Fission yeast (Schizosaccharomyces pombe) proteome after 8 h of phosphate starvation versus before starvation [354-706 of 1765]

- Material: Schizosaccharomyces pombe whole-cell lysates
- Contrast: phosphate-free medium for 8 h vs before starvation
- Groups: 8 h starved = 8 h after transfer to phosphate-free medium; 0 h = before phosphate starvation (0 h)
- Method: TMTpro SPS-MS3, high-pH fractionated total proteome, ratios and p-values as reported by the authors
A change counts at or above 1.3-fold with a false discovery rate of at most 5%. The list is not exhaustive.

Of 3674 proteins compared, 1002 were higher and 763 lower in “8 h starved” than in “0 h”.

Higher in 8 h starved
gene	name	fold change
SPBC1711.12	Dipeptidyl-peptidase 5	2.8x
pxa1	PXA domain protein 1	2.8x
SPBC18A7.01	Uncharacterized peptidase C18A7.01	2.8x
SPCC1020.05	Uncharacterized protein C1020.05	2.8x
gpa1	Guanine nucleotide-binding protein alpha-1 subunit	2.8x
SPBC21C3.19	SDO1-like protein C21C3.19	2.8x
sib1	Hydroxamate-type ferrichrome siderophore peptide synthetase	2.8x
sst4	Vacuolar protein sorting-associated protein 27	2.8x
SPCC63.13	Uncharacterized J domain-containing protein C63.13	2.8x
SPAC3A11.10c	Uncharacterized dipeptidase C3A11.10c	2.8x
SPAC4G9.19	Uncharacterized J domain-containing protein C4G9.19	2.8x
SPAC24C9.08	Uncharacterized carboxypeptidase C24C9.08	2.8x
SPCC285.04	Probable 5-hydroxyisourate hydrolase	2.8x
atg18	Autophagy-related protein 18	2.8x
rds1	Protein rds1	2.8x
SPAC18G6.01c	Uncharacterized protein C18G6.01c	2.8x
inh1	Putative ATPase inhibitor, mitochondrial	2.8x
wtf14	Wtf element wtf14	2.7x
SPCC63.14	Uncharacterized protein C63.14	2.7x
hsp3106	Glutathione-independent glyoxalase DJ-1	2.7x
gst2	Glutathione S-transferase 2	2.7x
SPCC1739.01	Uncharacterized protein C1739.01	2.7x
MDH1	Malate dehydrogenase, mitochondrial	2.7x
pmp20	Peroxisomal membrane associated protein 20	2.7x
msa1	Multicopy suppressor of sporulation protein msa1	2.7x
sod2	Superoxide dismutase [Mn], mitochondrial	2.7x
SPAC3A12.08	Uncharacterized protein C3A12.08	2.7x
SPAC16A10.01	Uncharacterized protein C16A10.01	2.7x
SPBC19C7.04c	Uncharacterized protein C19C7.04c	2.7x
vps8	Vacuolar protein sorting-associated protein 8	2.7x
ptc1	Protein phosphatase 2C homolog 1	2.7x
SPAC17G6.03	Uncharacterized protein C17G6.03	2.7x
vtc4	Vacuolar transporter chaperone complex subunit 4	2.6x
rsv2	Zinc finger protein rsv2	2.6x
SPAC630.07c	Uncharacterized protein C630.07c	2.6x
rib5	Riboflavin synthase	2.6x
ayr1	NADPH-dependent 1-acyldihydroxyacetone phosphate reductase	2.6x
mug168	Meiotically up-regulated gene 168 protein	2.6x
nvj2	Nucleus-vacuole junction protein 2	2.6x
mei2	Meiosis protein mei2	2.6x
crd1	Cardiolipin synthase (CMP-forming) / mitochondrial hydrolase fusion protein	2.6x
SPBC12C2.04	Uncharacterized protein C12C2.04	2.6x
chz1	Histone H2A.Z-specific chaperone chz1	2.5x
atg3	Autophagy-related protein 3	2.5x
uga1	4-aminobutyrate aminotransferase	2.5x
por1	Non-selective voltage-gated ion channel	2.5x
atg1	Serine/threonine-protein kinase atg1	2.5x
tps2	Trehalose-phosphatase	2.5x
SPAC23D3.17	Uncharacterized protein C23D3.17	2.5x
SPBPB2B2.01	Uncharacterized amino-acid permease PB2B2.01	2.5x
SPBP35G2.12	Uncharacterized Nudix hydrolase P35G2.12	2.5x
slt1	Protein slt1	2.5x
SPBC19G7.18c	Uncharacterized protein C19G7.18c	2.5x
SPCC663.18	SCOCO-like protein 1	2.5x
scs22	Vesicle-associated membrane protein-associated protein scs22	2.5x
xrc4	Non-homologous end-joining factor xrc4	2.5x
glo1	Lactoylglutathione lyase	2.5x
SPAC1B3.20	Uncharacterized protein C1B3.20	2.5x
cox12	Cytochrome c oxidase subunit 12, mitochondrial	2.4x
SPAC16C9.01c	Uncharacterized protein C16C9.01c	2.4x
vtc2	Vacuolar transporter chaperone complex subunit 2	2.4x
SPCC622.15c	Uncharacterized protein C622.15c	2.4x
pol4	DNA polymerase type-X family protein pol4	2.4x
gpd1	Glycerol-3-phosphate dehydrogenase [NAD(+)] 1	2.4x
spd2	S-phase delaying protein 2	2.4x
oxr1	Oxidation resistance protein 1	2.4x
SPCC4G3.12c	Uncharacterized RING finger protein C4G3.12c	2.4x
SPAC167.05	Uncharacterized protein C167.05	2.4x
pof9	F-box protein pof9	2.4x
SPAC2E11.15	Uncharacterized protein UNK4,15	2.4x
atg20	Autophagy-related protein 20	2.4x
gos1	Protein transport protein gos1	2.3x
spd1	S-phase delaying protein 1	2.3x
SPAC15E1.02c	UPF0591 membrane protein C15E1.02c	2.3x
SPAC750.08c	NAD-dependent malic enzyme (Predicted), partial	2.3x
git1	Adenylate cyclase activation protein git1	2.3x
sut1	General alpha-glucoside permease	2.3x
mxr1	Probable peptide methionine sulfoxide reductase	2.3x
SPCC622.11	LIMR family protein C622.11	2.3x
SPAC30D11.01c	Uncharacterized family 31 glucosidase C30D11.01c	2.3x
git11	Guanine nucleotide-binding protein subunit gamma	2.3x
kgd4	Alpha-ketoglutarate dehydrogenase subunit 4, mitochondrial	2.3x
sst2	AMSH-like protease sst2	2.3x
SPAC688.03c	Uncharacterized protein C688.03c	2.3x
fip1	Plasma membrane iron permease	2.3x
SPCC594.04c	Uncharacterized protein C594.04c	2.3x
mad2	Mitotic spindle checkpoint component mad2	2.3x
cox2	Cytochrome c oxidase subunit 2	2.3x
oma1	Mitochondrial metalloendopeptidase OMA1	2.3x
gpc1	Glycerophosphocholine acyltransferase 1	2.3x
cgs1	cAMP-dependent protein kinase regulatory subunit	2.3x
SPAC29B12.14c	Uncharacterized permease C29B12.14c	2.3x
gto2	Glutathione S-transferase omega-like 2	2.3x
SPBC8E4.04	Uncharacterized oxidoreductase C8E4.04	2.2x
xks1	Xylulose kinase	2.2x
vps1302	Intermembrane lipid transfer protein vps1302	2.2x
SPAC57A10.08c	Abhydrolase domain-containing protein C57A10.08c	2.2x
SPCC24B10.02c	Uncharacterized kinase C24B10.02c	2.2x
fsv1	Syntaxin-like protein fsv1	2.2x
ssd1	Succinate-semialdehyde dehydrogenase [NADP(+)] 1	2.2x
ubp9	Probable ubiquitin carboxyl-terminal hydrolase 9	2.2x
pil1	Probable sphingolipid long chain base-responsive protein pil1	2.2x
psu1	Probable secreted beta-glucosidase PSU1	2.2x
mae2	NAD-dependent malic enzyme	2.2x
vip1	Protein vip1	2.2x
SPAC4G8.03c	Pumilio domain-containing protein C4G8.03c	2.2x
SPBC1861.05	Pseudouridine-metabolizing bifunctional protein C1861.05	2.2x
tps1	Alpha,alpha-trehalose-phosphate synthase [UDP-forming]	2.2x
jmj1	JmjC domain-containing protein 1	2.1x
SPCC663.15c	Uncharacterized protein C663.15c	2.1x
SPAC23A1.14c	Uncharacterized trans-sulfuration enzyme C23A1.14c	2.1x
spk1	Mitogen-activated protein kinase spk1	2.1x
zrt1	Zinc-regulated transporter 1	2.1x
ppk15	Serine/threonine-protein kinase ppk15	2.1x
ndk1	Nucleoside diphosphate kinase	2.1x
SPAC2E11.10	Putative 2-hydroxyacid dehydrogenase UNK4.10	2.1x
kgd2	Probable dihydrolipoyllysine-residue succinyltransferase component of 2-oxoglutarate dehydrogenase complex, mitochondrial	2.1x
ppk34	Serine/threonine-protein kinase ppk34	2.1x
psd3	Phosphatidylserine decarboxylase proenzyme 3	2.1x
scr1	DNA-binding protein scr1	2.1x
SPBC17D11.08	Uncharacterized WD repeat-containing protein C17D11.08	2.1x
arc3	Actin-related protein 2/3 complex subunit 3	2.1x
kex1	Pheromone-processing carboxypeptidase kex1	2.1x
atg2	Autophagy-related protein 2	2.1x
yme2	Mitochondrial escape protein 2	2.1x
ape4	Aspartyl aminopeptidase 1	2.1x
gid2	E3 ubiquitin-protein ligase gid2	2.1x
git5	Guanine nucleotide-binding protein subunit beta	2.1x
ppk18	Serine/threonine-protein kinase ppk18	2.1x
mic10	MICOS complex subunit mic10	2.1x
plr1	Pyridoxal reductase	2.1x
klp8	Kinesin-like protein 8	2.1x
SPBPB21E7.04c	Probable catechol O-methyltransferase 2	2.1x
psp3	Subtilase-type proteinase psp3	2.1x
SPCC1919.12c	Vacuolar membrane protease	2.1x
pik3	Phosphatidylinositol 3-kinase pik3	2.1x
cds1	Serine/threonine-protein kinase cds1	2.1x
idh1	Isocitrate dehydrogenase [NAD] subunit 1, mitochondrial	2.1x
SPAC227.15	Uncharacterized protein C227.15	2.1x
SPBC1709.16c	4,5-DOPA dioxygenase extradiol-like protein	2.1x
fyu1	Probable UTP--glucose-1-phosphate uridylyltransferase	2.1x
SPAC343.06c	Phospholipid scramblase family protein C343.06c	2x
SPAC23A1.17	SH3 domain-containing protein C23A1.17	2x
SPBC1198.01	Zinc-type alcohol dehydrogenase-like protein C1198.01	2x
epr1	ER-phagy receptor 1	2x
SPCC962.01	Uncharacterized protein C962.01	2x
bqt4	Bouquet formation protein 4	2x
pof13	F-box protein pof13	2x
cmb1	Cytosine-containing mismatch-binding protein 1	2x
arg7	Argininosuccinate lyase	2x
gdh2	Probable NAD-specific glutamate dehydrogenase	2x
pmc1	Calcium-transporting ATPase 2	2x
idh2	Isocitrate dehydrogenase [NAD] subunit 2, mitochondrial	2x
SPAC922.07c	Putative aldehyde dehydrogenase-like protein C922.07c	2x
spt4	Transcription elongation factor spt4	2x
glo2	Probable hydroxyacylglutathione hydrolase glo2	2x
vps55	Vacuolar protein sorting-associated protein 55	2x
SPBC14F5.13c	Alkaline phosphatase	2x
SPBC609.01	Uncharacterized ribonuclease C609.01	2x
pi003	WW domain-containing protein C11B10.08	2x
SPAC11D3.15	Uncharacterized protein C11D3.15	2x
grx1	Glutaredoxin-1	2x
lap2	Leucine aminopeptidase 2	2x
rbk1	Ribokinase	2x
SPAC17A5.09c	Uncharacterized protein C17A5.09c	2x
tpp2	Tripeptidyl-peptidase 2 homolog	2x
SPAC1399.05c	Uncharacterized transcriptional regulatory protein C1399.05c	2x
SPBC16H5.13	Uncharacterized WD repeat-containing protein C16H5.13	2x
SPAC17C9.06	SAM50-like protein SPAC17C9.06	2x
SPAC222.17	Uncharacterized protein C222.17	2x
gdi1	Probable secretory pathway GDP dissociation inhibitor 1	2x
atp14	ATP synthase subunit H, mitochondrial	2x
SPAC26F1.07	Uncharacterized oxidoreductase C26F1.07	2x
SPBC8E4.03	Putative agmatinase 2	2x
SPCC61.05	Uncharacterized membrane protein C61.05	2x
atg6	Vacuolar protein sorting-associated protein atg6	2x

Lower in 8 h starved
symbol	description	fold change
mrt4	Ribosome assembly factor mrt4	2.2x
nst1	Stress response protein nst1	2.2x
SPAC227.17c	Uncharacterized protein C227.17c	2.2x
SPBC1711.05	LisH domain-containing protein C1711.05	2.2x
rpp102	Large ribosomal subunit protein P1B	2.2x
rpa1	DNA-directed RNA polymerase I subunit rpa1	2.2x
SPAC9.07c	Uncharacterized GTP-binding protein C9.07c	2.2x
SPCC550.11	Probable importin c550.11	2.2x
rpl35	Large ribosomal subunit protein uL29	2.2x
SPAC13G7.12c	Choline kinase	2.2x
sim4	Inner kinetochore subunit sim4	2.2x
Tf2-7	Transposon Tf2-7 polyprotein	2.2x
SPBPB10D8.02c	Uncharacterized sulfatase PB10D8.02c	2.2x
rps2401	Small ribosomal subunit protein eS24A	2.2x
rpl3802	Large ribosomal subunit protein eL38B	2.2x
dri1	RNA-binding protein involved in heterochromatin assembly dri1	2.2x
rlp24	Ribosome biogenesis protein rlp24	2.2x
rpp201	Large ribosomal subunit protein P2A	2.2x
has1	ATP-dependent RNA helicase has1	2.2x
dbp6	ATP-dependent RNA helicase dbp6	2.1x
ura3	Dihydroorotate dehydrogenase (quinone), mitochondrial	2.1x
SPBC13G1.09	Uncharacterized protein C13G1.09	2.1x
SPBC15C4.04c	Uncharacterized amino-acid permease C15C4.04c	2.1x
SPBC3B8.06	Uncharacterized membrane protein C3B8.06	2.1x
prh1	Probable ATP-dependent RNA helicase prh1	2.1x
SPBC4F6.14	Uncharacterized RNA-binding protein C4F6.14	2.1x
rps403	Small ribosomal subunit protein eS4C	2.1x
mak5	ATP-dependent RNA helicase mak5	2.1x
SPAC1486.06	Probable nicotinate phosphoribosyltransferase	2.1x
los1	Exportin-T	2.1x
SPAC27F1.06c	Probable peptidyl-prolyl cis-trans isomerase C27F1.06c	2.1x
rps602	Small ribosomal subunit protein eS6B	2.1x
SPBC460.03	Uncharacterized transporter C460.03	2.1x
SPCC965.13	Uncharacterized transporter C965.13	2.1x
SPCC736.07c	Uncharacterized protein C736.07c	2.1x
rpl35b	Large ribosomal subunit protein eL33A	2.1x
brx1	Ribosome biogenesis protein brx1	2.1x
rps20	Small ribosomal subunit protein uS10	2.1x
rrp3	ATP-dependent rRNA helicase rrp3	2.1x
tsr2	Pre-rRNA-processing protein tsr2	2.1x
rpl301	Large ribosomal subunit protein uL3A	2.1x
rrp5	rRNA biogenesis protein rrp5	2.1x
rps7	Small ribosomal subunit protein eS7	2.1x
rrp14n	Ribosomal RNA-processing protein 14-N	2.1x
SPBC1198.03c	Uncharacterized protein C1198.03c	2.1x
utp6	U3 small nucleolar RNA-associated protein 6	2x
trm11	tRNA (guanine(10)-N(2))-methyltransferase	2x
SPAC18B11.06	Uncharacterized protein C18B11.06	2x
rpl42	Large ribosomal subunit protein eL42	2x
rnp24	RNA-binding protein rnp24	2x
SPAC926.08c	Ribosome production factor 2 homolog	2x
rps1202	Small ribosomal subunit protein eS12B	2x
hgh1	Protein HGH1 homolog	2x
tif5	Probable eukaryotic translation initiation factor 5	2x
adi1	Acireductone dioxygenase	2x
rps002	Small ribosomal subunit protein uS2B	2x
SPCC550.15c	Cytoplasmic 60S subunit biogenesis factor SPCC550.15c	2x
rpa12	DNA-directed RNA polymerase I subunit RPA12	2x
rpc40	DNA-directed RNA polymerases I and III subunit RPAC1	2x
dim1	Dimethyladenosine transferase	2x
ctk3	CTD kinase subunit gamma	2x
oac1	Mitochondrial oxaloacetate transport protein	2x
cuf1	Metal-binding regulatory protein cuf1	2x
SPAC24H6.10c	Putative phospho-2-dehydro-3-deoxyheptonate aldolase	2x
SPBC215.06c	UPF0743 protein C215.06c	2x
nsa1	Ribosome biogenesis protein nsa1	2x
SPBC29A10.10c	Uncharacterized ATP-dependent helicase C29A10.10c	2x
SPCC825.01	Uncharacterized ABC transporter ATP-binding protein C825.01	2x
zpr1	Zinc finger chaperone zpr1	2x
SPBC36.01c	Uncharacterized transporter C36.01c	2x
rpo41	DNA-directed RNA polymerase, mitochondrial	2x
mrd1	Multiple RNA-binding domain-containing protein 1	2x
bud22	Protein bud22	2x
SPAC328.09	Probable mitochondrial 2-oxodicarboxylate carrier	2x
utp23	rRNA-processing protein utp23	2x
sss1	Probable protein transport protein Sec61 subunit gamma	2x
mak16	Protein mak16	1.9x
tef3	Elongation factor 3	1.9x
rrb1	Ribosome assembly protein rrb1	1.9x
trm12	tRNA wybutosine-synthesizing protein 2	1.9x
SPAC1B2.03c	Putative fatty acid elongase 1	1.9x
imp3	U3 small nucleolar ribonucleoprotein protein imp3	1.9x
tif212	Probable eukaryotic translation initiation factor 2 subunit beta	1.9x
rps1201	Small ribosomal subunit protein eS12A	1.9x
rex4	RNA exonuclease 4	1.9x
SPCC364.06	Putative nucleosome assembly protein C364.06	1.9x
oga1	Ribosome-associated protein oga1	1.9x
SPAC1142.04	Uncharacterized NOC2 family protein C1142.04	1.9x
gar2	Protein gar2	1.9x
zfs1	Zinc finger protein zfs1	1.9x
sds21	Serine/threonine-protein phosphatase PP1-2	1.9x
dbp7	ATP-dependent RNA helicase dbp7	1.9x
cbf5	H/ACA ribonucleoprotein complex subunit cbf5	1.9x
rpa49	DNA-directed RNA polymerase I subunit rpa49	1.9x
SPAC3F10.06c	Uncharacterized protein C3F10.06c	1.9x
rpb10	DNA-directed RNA polymerases I, II, and III subunit RPABC5	1.9x
fap1	FKBP12-associated protein 1 homolog	1.9x
egd2	Nascent polypeptide-associated complex subunit alpha	1.9x
pof1	F-box/WD repeat-containing protein pof1	1.9x
ppr3	Mitochondrial 15S rRNA processing factor ppr3	1.9x
bfr2	Protein bfr2	1.9x
ytm1	Ribosome biogenesis protein ytm1	1.9x
ded1	ATP-dependent RNA helicase ded1	1.9x
erg11	Lanosterol 14-alpha demethylase erg11	1.9x
fcf2	rRNA-processing protein fcf2	1.9x
hom2	Aspartate-semialdehyde dehydrogenase	1.9x
SPBC3B8.09	Uncharacterized protein C3B8.09	1.9x
SPAC926.02	UPF0656 protein C926.02	1.9x
naf1	H/ACA ribonucleoprotein complex non-core subunit NAF1	1.9x
rki1	Ribose-5-phosphate isomerase	1.9x
SPBC1271.04c	Probable deoxyhypusine synthase	1.9x
SPAC23C4.06c	UPF0665 family protein C23C4.06c	1.9x
rad8	DNA repair protein rad8	1.9x
rrg1	Protein-lysine N-methyltransferase rrg1	1.9x
SPAC1B9.03c	Brix domain-containing protein C1B9.03c	1.9x
ura1	Multifunctional protein ura1	1.9x
rmt3	Ribosomal protein arginine N-methyltransferase rmt3	1.9x
cbf11	Transcription factor cbf11	1.8x
nat10	RNA cytidine acetyltransferase	1.8x
utp7	Probable U3 small nucleolar RNA-associated protein 7	1.8x
SPBC16D10.01c	Probable assembly chaperone of rpl4	1.8x
mbf1	Multiprotein-bridging factor 1	1.8x
utp20	U3 small nucleolar RNA-associated protein 20	1.8x
dus2	tRNA-dihydrouridine(20) synthase [NAD(P)+]	1.8x
met14	Adenylyl-sulfate kinase	1.8x
SPAC22E12.02	Uncharacterized RNA-binding protein C22E12.02	1.8x
mde1	Methylthioribulose-1-phosphate dehydratase	1.8x
SPCC1223.14	Chorismate synthase	1.8x
mpp10	U3 small nucleolar ribonucleoprotein protein mpp10	1.8x
nmd3	60S ribosomal export protein nmd3	1.8x
ubp3	Probable ubiquitin carboxyl-terminal hydrolase 3	1.8x
tif213	Eukaryotic translation initiation factor 2 subunit gamma	1.8x
cid14	Poly(A) RNA polymerase cid14	1.8x
ltv1	Protein LTV1	1.8x
trm112	Multifunctional methyltransferase subunit trm112	1.8x
SPBC1711.16	Uncharacterized WD repeat-containing protein C17D11.16	1.8x
rpc11	DNA-directed RNA polymerase III subunit RPC10	1.8x
utp17	U3 small nucleolar RNA-associated protein 17	1.8x
SPAC2C4.12c	Putative tRNA 2'-phosphotransferase	1.8x
plo1	Serine/threonine-protein kinase plo1	1.8x
nop9	Nucleolar protein 9	1.8x
SPBC1105.01	Uncharacterized protein C1105.01	1.8x
prs1	Putative proline--tRNA ligase C19C7.06	1.8x
nip7	60S ribosome subunit biogenesis protein nip7	1.8x
sos7	Outer kinetochore KNL1 complex subunit sos7	1.8x
dbp4	ATP-dependent RNA helicase dbp4	1.8x
rpp203	Large ribosomal subunit protein P2C	1.8x
drs1	ATP-dependent RNA helicase drs1	1.8x
ght8	Probable high-affinity hexose transporter ght8, mitochondrial	1.8x
scs7	Ceramide very long chain fatty acid hydroxylase scs7	1.8x
mri1	Methylthioribose-1-phosphate isomerase	1.8x
cue3	CUE domain-containing protein 3	1.8x
SPCC965.10	Uncharacterized transcriptional regulatory protein C965.10	1.8x
rpa43	DNA-directed RNA polymerase I subunit rpa43	1.8x
zuo1	Zuotin	1.8x
imp4	U3 small nucleolar ribonucleoprotein protein imp4	1.8x
pus2	tRNA pseudouridine synthase 2	1.8x
trm82	tRNA (guanine-N(7)-)-methyltransferase non-catalytic subunit trm82	1.8x
utp10	U3 small nucleolar RNA-associated protein 10	1.8x
SPAC27E2.03c	Obg-like ATPase 1	1.8x
sof1	Protein sof1	1.8x
gar1	H/ACA ribonucleoprotein complex subunit gar1	1.8x
cpc2	Small ribosomal subunit protein RACK1	1.8x
gcd10	tRNA (adenine(58)-N(1))-methyltransferase non-catalytic subunit trm6	1.8x
mrs1	Probable arginine--tRNA ligase, cytoplasmic	1.8x
btf3	Nascent polypeptide-associated complex subunit beta	1.7x
SPAC11D3.02c	UPF0039 protein C11D3.02c	1.7x
SPCC548.05c	Uncharacterized RING finger protein C548.05c	1.7x
eif3m	Eukaryotic translation initiation factor 3 subunit M	1.7x
SPAC12B10.04	Probable tubulin--tyrosine ligase C12B10.04	1.7x
sks2	Ribosome-associated molecular chaperone sks2	1.7x
SPAC1527.03	Uncharacterized HTH La-type RNA-binding protein C1527.03	1.7x
SPCC306.07c	Putative ribosome biogenesis protein C306.07c	1.7x
pdt1	Manganese transporter pdt1	1.7x
SPCC1682.09c	Uncharacterized mitochondrial carrier C1682.09c	1.7x
SPAC19B12.01	TPR repeat-containing protein C19B12.01	1.7x
SPAC4F10.09c	Uncharacterized protein C4F10.09c	1.7x